## Probable ergothioneine transporter EgtUBC (SAOUHSC_00732) in Staphylococcus aureus [Q2G088]

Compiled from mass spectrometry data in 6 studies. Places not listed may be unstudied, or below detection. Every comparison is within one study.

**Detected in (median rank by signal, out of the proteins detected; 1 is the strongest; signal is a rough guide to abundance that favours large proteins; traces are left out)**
• cultured cells | #1000 of 1500 (4 studies, 950 to 1100)

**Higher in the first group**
• Staphylococcus aureus NCTC 8325 bacteria adhered to 3D-printed Ti-6Al-4V ELI surfaces for 8 h | TiO2 nanotube surface vs plain 3D-printed titanium surface | 1.6-fold (n=3)

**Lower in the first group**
• ciprofloxacin-resistant Staphylococcus aureus (strain NCTC 8325 background) vs ciprofloxacin-sensitive Staphylococcus aureus (strain NCTC 8325 background) | ciprofloxacin-resistant vs ciprofloxacin-sensitive strain, both in TSB medium | 1.6-fold (n=3)
• Staphylococcus aureus USA300 JE2 strains grown in Mueller-Hinton broth | monensin-resistant mutant 2 vs susceptible parent strain | 1.4-fold (n=2)
• Staphylococcus aureus USA300 JE2 strains grown in Mueller-Hinton broth | monensin-resistant mutant 3 vs susceptible parent strain | 1.4-fold (n=2)
• Staphylococcus aureus USA300 JE2 strains grown in Mueller-Hinton broth | monensin-resistant mutant 4 vs susceptible parent strain | 1.4-fold (n=2)

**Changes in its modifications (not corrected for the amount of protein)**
• T328 phosphorylation (Q2G088): Staphylococcus aureus NCTC 8325 cells | acidic pH 5.5 vs pH 7.4, wild type | 37-fold higher (n=4)